== Cellotriose ==

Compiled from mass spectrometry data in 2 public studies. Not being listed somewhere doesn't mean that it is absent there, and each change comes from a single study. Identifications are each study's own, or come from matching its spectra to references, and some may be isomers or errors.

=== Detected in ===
• leaf (Oryza sativa); 1 study
• leaf (Populus tremula x Populus tremuloides); 1 study

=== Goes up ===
• 2.0% PEG6000 vs no PEG6000 in wild type, in leaves of in vitro cultured hybrid aspen T89 shoots: 93× (n=5)
• 2.0% PEG6000 vs no PEG6000 in AtGolS2 line 5, in leaves of in vitro cultured hybrid aspen T89 shoots: 140× (n=5)
• 2.0% PEG6000 vs no PEG6000 in AtGolS2 line 14, in leaves of in vitro cultured hybrid aspen T89 shoots: 76× (n=5)